# Prestin – FI18412p1 in Drosophila melanogaster [Q9VVM6]

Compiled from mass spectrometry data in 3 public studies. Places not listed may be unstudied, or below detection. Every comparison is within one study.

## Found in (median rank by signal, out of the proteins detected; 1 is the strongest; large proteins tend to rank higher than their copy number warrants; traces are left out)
• larva [rank 1800 of 5100 (2 studies, 760 to 2800)]
• prepupa [rank 3800 of 6900 (1 study)]

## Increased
• whole third instar Drosophila melanogaster larvae | POLγ exonuclease-deficient mtDNA mutator vs tamas wild-type control | 1.6-fold (n=4)

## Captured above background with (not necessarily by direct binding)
• anti-GFP pull-downs from Drosophila S2 cells vs anti-GFP pull-downs from Drosophila S2 cells expressing GFP | detour:GFP pull-down vs GFP alone | 20-fold (n=3)